Glucan endo-1,3-beta-D-glucosidase 1 (ENG1), Candida albicans [Q5AIR7]

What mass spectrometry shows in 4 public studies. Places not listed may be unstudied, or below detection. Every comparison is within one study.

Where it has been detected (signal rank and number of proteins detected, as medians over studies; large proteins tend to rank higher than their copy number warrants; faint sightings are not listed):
• cultured cells: #2100 of 3600 (3 studies, 940 to 2800)

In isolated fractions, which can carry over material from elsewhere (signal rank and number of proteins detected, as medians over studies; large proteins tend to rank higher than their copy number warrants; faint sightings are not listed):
• biofilm, extracellular vesicles: #71 of 400 (1 study)

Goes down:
• Spider medium vs YNB minimal medium, in Candida albicans SC5314 cells: 3.3-fold (n=4)
• 60 min copper stress vs before copper, wild type, in Candida albicans cells: 2.2-fold (n=2)